Scavenger receptor cysteine-rich domain-containing protein DMBT1 (DMBT1) in Sus scrofa [Q4A3R3]

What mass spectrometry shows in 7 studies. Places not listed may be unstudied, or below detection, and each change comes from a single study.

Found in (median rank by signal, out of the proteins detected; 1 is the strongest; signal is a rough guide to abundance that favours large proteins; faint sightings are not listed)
- feces (microbial community with Sus scrofa domesticus) — no. 8 of 160 (1 study)
- vocal fold — no. 60 of 1600 (1 study)
- cecum — no. 100 of 3500 (1 study)
- duodenum — no. 120 of 3500 (1 study)
- proximal colon — no. 180 of 3500 (1 study)
- ileal contents — no. 50 of 270 (1 study)
- stomach pylorus — no. 480 of 3000 (1 study)
- distal colon — no. 560 of 3200 (1 study)
- jejunum (Sus scrofa domesticus with Porcine epidemic diarrhea virus) — no. 510 of 1300 (1 study)
- pancreatic ductal organoids — no. 1300 of 8300 (1 study)
- ileum — no. 1200 of 3300 (1 study)
- stomach fundus — no. 1100 of 2400 (1 study)
- anterior pituitary cells — no. 2400 of 6400 (1 study)

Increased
- PEDV infection vs uninfected control [jejunum of 7-day-old piglets]: 2.9x (n=7)

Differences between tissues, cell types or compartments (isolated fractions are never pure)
- jejunum vs proximal colon [gastrointestinal mucus of adult pig]: 1.7x lower (n=3)